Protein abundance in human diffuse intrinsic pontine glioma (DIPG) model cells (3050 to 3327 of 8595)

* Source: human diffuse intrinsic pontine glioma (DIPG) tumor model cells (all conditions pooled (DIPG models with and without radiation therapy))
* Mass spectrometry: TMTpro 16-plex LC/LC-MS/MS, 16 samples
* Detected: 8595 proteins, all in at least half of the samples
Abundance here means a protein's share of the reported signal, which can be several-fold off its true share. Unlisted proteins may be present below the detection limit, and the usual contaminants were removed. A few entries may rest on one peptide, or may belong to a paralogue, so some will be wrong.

* NKRF — 36 ppm
* PDGFRA — 36 ppm
* KIF15 — 36 ppm
* SPTLC1 — 36 ppm
* CISD1 — 36 ppm
* PPP1R10 — 36 ppm
* TLE4 — 36 ppm
* TLE3 — 36 ppm
* HOOK3 — 36 ppm
* TMEM201 — 36 ppm
* CFAP20 — 36 ppm
* LARP4 — 36 ppm
* PRTFDC1 — 36 ppm
* NDUFB11 — 36 ppm
* TBC1D8B — 36 ppm
* DLG4 — 36 ppm
* ECI2 — 36 ppm
* TLE2 — 35 ppm
* ARHGEF11 — 35 ppm
* CRTAP — 35 ppm
* LDAF1 — 35 ppm
* BTAF1 — 35 ppm
* MICOS13 — 35 ppm
* GSDMD — 35 ppm
* KIF27 — 35 ppm
* AKAP8L — 35 ppm
* LIN7A — 35 ppm
* ESF1 — 35 ppm
* LPCAT1 — 35 ppm
* LZTS2 — 35 ppm
* AKT1 — 35 ppm
* CRABP1 — 35 ppm
* ZC3H11A — 35 ppm
* CHMP6 — 35 ppm
* Q6ZSA6 – RING-type E3 ubiquitin transferase — 35 ppm
* UBE4B — 35 ppm
* MORF4L1 — 35 ppm
* TMX4 — 35 ppm
* EIPR1 — 35 ppm
* BTBD16 — 35 ppm
* NACC1 — 35 ppm
* MTCL3 — 35 ppm
* PHF14 — 35 ppm
* DHPS — 35 ppm
* ACAP2 — 35 ppm
* RBP1 — 35 ppm
* TCF25 — 35 ppm
* TSG101 — 35 ppm
* NIP7 — 35 ppm
* THUMPD3 — 35 ppm
* MAPKAPK2 — 35 ppm
* FAH — 35 ppm
* CHLSN — 35 ppm
* PARN — 35 ppm
* AGK — 35 ppm
* AVL9 — 35 ppm
* DKFZp547H1810 — 35 ppm
* EARS2 — 35 ppm
* CWC15 — 35 ppm
* RCOR3 — 35 ppm
* ARF6 — 35 ppm
* GPHN — 35 ppm
* TAF7 — 35 ppm
* MYO9B — 35 ppm
* CCDC43 — 35 ppm
* NIBAN1 — 35 ppm
* NCDN — 35 ppm
* USP4 — 35 ppm
* TOLLIP — 35 ppm
* PTGES2 — 35 ppm
* TTC28 — 35 ppm
* SDCBP — 35 ppm
* MTCL2 — 35 ppm
* ALPL — 35 ppm
* CNTN1 — 35 ppm
* MAP7D1 — 35 ppm
* TRIM24 — 35 ppm
* MTR — 35 ppm
* STARD3NL — 35 ppm
* INF2 — 35 ppm
* MPHOSPH8 — 35 ppm
* ODR4 — 34 ppm
* ZNF579 — 34 ppm
* ASAP1 — 34 ppm
* GLDC — 34 ppm
* ABR — 34 ppm
* DNASE2 — 34 ppm
* CCNB1 — 34 ppm
* IFIT5 — 34 ppm
* POFUT1 — 34 ppm
* CIP2A — 34 ppm
* ITM2C — 34 ppm
* RFT1 — 34 ppm
* MMP15 — 34 ppm
* INPP1 — 34 ppm
* DDRGK1 — 34 ppm
* ZC3H7B — 34 ppm
* TINF2 — 34 ppm
* BRD2 — 34 ppm
* PPIL4 — 34 ppm
* MMP24 — 34 ppm
* PRC1 — 34 ppm
* RAB4A — 34 ppm
* GDAP1 — 34 ppm
* AS3MT — 34 ppm
* TRIM9 — 34 ppm
* GABPA — 34 ppm
* ACAD11 — 34 ppm
* GOLGA4 — 34 ppm
* PARVB — 34 ppm
* BACC1 — 34 ppm
* AARS2 — 34 ppm
* OSBP — 34 ppm
* SCAF11 — 34 ppm
* C13orf38 — 34 ppm
* SHMT1 — 34 ppm
* WAC — 34 ppm
* PGM2L1 — 34 ppm
* RB1 — 34 ppm
* DAG1 — 34 ppm
* EGLN1 — 34 ppm
* ATP1B2 — 34 ppm
* PELP1 — 34 ppm
* SRRM1 — 34 ppm
* B3GAT3 — 34 ppm
* CSRP2 — 34 ppm
* PAFAH1B2 — 34 ppm
* ANKLE2 — 34 ppm
* SCAMP1 — 34 ppm
* DDI2 — 34 ppm
* FKSG42 — 34 ppm
* TMEM192 — 34 ppm
* TRRAP — 34 ppm
* BICD2 — 34 ppm
* NUF2 — 33 ppm
* LAMA5 — 33 ppm
* NDRG1 — 33 ppm
* ARID4B — 33 ppm
* LARP1B — 33 ppm
* GNL2 — 33 ppm
* EPB41L5 — 33 ppm
* CIAO1 — 33 ppm
* GMPR2 — 33 ppm
* NSD2 — 33 ppm
* ZMYM3 — 33 ppm
* POGLUT2 — 33 ppm
* ARFGEF2 — 33 ppm
* EIF2B3 — 33 ppm
* MDN1 — 33 ppm
* EPB41L1 — 33 ppm
* CHCHD2P9 — 33 ppm
* NOL11 — 33 ppm
* PIP4K2C — 33 ppm
* PACSIN1 — 33 ppm
* SV2A — 33 ppm
* ALDH16A1 — 33 ppm
* DNAJC13 — 33 ppm
* GORASP2 — 33 ppm
* RRP1B — 33 ppm
* LAS1L — 33 ppm
* XPO4 — 33 ppm
* MRPL58 — 33 ppm
* CADM1 — 33 ppm
* SEC23IP — 33 ppm
* DAXX — 33 ppm
* FAM91A1 — 33 ppm
* TTYH1 — 33 ppm
* UFM1 — 33 ppm
* MLH1 — 33 ppm
* COL6A2 — 33 ppm
* GCDH — 33 ppm
* EPB41 — 33 ppm
* ELMOD2 — 33 ppm
* CRYZL1 — 33 ppm
* ALDH6A1 — 33 ppm
* SMAP1 — 33 ppm
* EMC2 — 33 ppm
* NCOR1 — 33 ppm
* ANXA4 — 33 ppm
* UBE2S — 33 ppm
* EMC8 — 33 ppm
* UCHL3 — 33 ppm
* SLC25A25 — 33 ppm
* TAPBP — 33 ppm
* TBK1 — 33 ppm
* NUDT2 — 33 ppm
* AGL — 33 ppm
* ORMDL3 — 33 ppm
* GRK2 — 33 ppm
* ATRX — 33 ppm
* KLC2 — 33 ppm
* PITRM1 — 33 ppm
* KCNAB2 — 33 ppm
* NID1 — 32 ppm
* GSK3A — 32 ppm
* ARK2N — 32 ppm
* HTT — 32 ppm
* L3HYPDH — 32 ppm
* KIFC1 — 32 ppm
* MRPL40 — 32 ppm
* MRPS24 — 32 ppm
* PTGES3L-AARSD1 — 32 ppm
* MSRA — 32 ppm
* DAP — 32 ppm
* MEAF6 — 32 ppm
* NAPRT — 32 ppm
* AARSD1 — 32 ppm
* THOC6 — 32 ppm
* MRPL46 — 32 ppm
* ZW10 — 32 ppm
* NSD1 — 32 ppm
* FLII — 32 ppm
* MRPL44 — 32 ppm
* MAP2K6 — 32 ppm
* OSBPL1A — 32 ppm
* EDC3 — 32 ppm
* TBC1D23 — 32 ppm
* MED17 — 32 ppm
* PLCB3 — 32 ppm
* PXDN — 32 ppm
* AHCTF1 — 32 ppm
* C1D — 32 ppm
* WASHC2A — 32 ppm
* RTCA — 32 ppm
* SLC52A2 — 32 ppm
* ERLEC1 — 32 ppm
* EXOC1 — 32 ppm
* MMUT — 32 ppm
* BRI3BP — 32 ppm
* ZNF148 — 32 ppm
* SNF8 — 32 ppm
* CACNA2D1 — 32 ppm
* EP300 — 32 ppm
* CIT — 32 ppm
* SCARB1 — 32 ppm
* RALB — 32 ppm
* TRIO — 32 ppm
* DDX54 — 32 ppm
* PRKCB — 32 ppm
* ABAT — 32 ppm
* KCTD15 — 32 ppm
* FNTA — 32 ppm
* MTX2 — 32 ppm
* SQOR — 32 ppm
* ANKMY2 — 32 ppm
* VPS26B — 32 ppm
* NAT14 — 32 ppm
* LSM14B — 32 ppm
* NCOA5 — 32 ppm
* LNPK — 32 ppm
* ATP5MK — 32 ppm
* TAX1BP1 — 32 ppm
* CADM4 — 32 ppm
* HLTF — 32 ppm
* UTP14A — 32 ppm
* GNL3 — 32 ppm
* KYAT3 — 32 ppm
* LGALS8 — 32 ppm
* PHF3 — 32 ppm
* NOL10 — 32 ppm
* ERBIN — 32 ppm
* TELO2 — 32 ppm
* RAB35 — 32 ppm
* RELA — 32 ppm
* UTP6 — 32 ppm
* YY1 — 32 ppm
* CDC42BPA — 32 ppm
* NOL9 — 32 ppm
* Q59E97 – Galectin — 31 ppm
* DNAJC2 — 31 ppm
* ATAD1 — 31 ppm
* HTRA1 — 31 ppm
* PMM2 — 31 ppm
* B3KSQ6 – cDNA FLJ36801 fis, clone ADRGL2007810, highly similar to NADPH:adrenodoxin oxidoreductase, mitochondrial — 31 ppm
* PCM1 — 31 ppm
* COIII — 31 ppm
* ELP1 — 31 ppm
* STRN4 — 31 ppm